== LGALSL (Galectin), Sus scrofa [I3L8J2] ==

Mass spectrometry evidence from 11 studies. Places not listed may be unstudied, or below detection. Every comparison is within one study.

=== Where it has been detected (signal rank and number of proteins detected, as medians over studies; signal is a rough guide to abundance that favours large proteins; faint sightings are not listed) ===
- cerebral cortex; rank 740 of 4600 (1 study)
- longissimus dorsi muscle; rank 1100 of 5100 (1 study)
- caudate nucleus; rank 1300 of 5100 (1 study)
- right atrium; rank 1800 of 5200 (1 study)
- heart left ventricle; rank 1500 of 3500 (1 study)
- left atrium; rank 1800 of 5200 (1 study)
- skeletal muscle; rank 1400 of 3000 (1 study)
- heart; rank 1400 of 2400 (1 study)
- lung; rank 2100 of 4600 (1 study)
- right ventricle; rank 2400 of 5000 (1 study)
- left ventricle; rank 2400 of 5000 (1 study)
- pancreas; rank 3000 of 6900 (1 study)
- lung lower lobe; rank 2200 of 3200 (1 study)
- pancreatic ductal organoids; rank 4000 of 8300 (1 study)
- liver; rank 3700 of 5600 (1 study)

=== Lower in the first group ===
- longissimus dorsi muscle of small-body Lijiang pigs; 6 months vs 0 months old, small-body Lijiang pigs: 1.6× (n=3)
- skeletal muscle (tibialis cranialis) of 3.5-month-old pigs; Duchenne muscular dystrophy model (DMD exon 52 deletion) vs wild type: 1.7× (n=3)